# get3 (ATPase get3), Neurospora crassa [Q870U4]

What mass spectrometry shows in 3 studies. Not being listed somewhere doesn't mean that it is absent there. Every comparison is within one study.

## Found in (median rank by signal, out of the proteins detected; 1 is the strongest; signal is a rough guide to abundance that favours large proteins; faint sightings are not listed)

* cultured cells [no. 860 of 3200 (2 studies, 820 to 910)]
* mycelium [no. 960 of 3600 (1 study)]
* conidia [no. 1100 of 3600 (1 study)]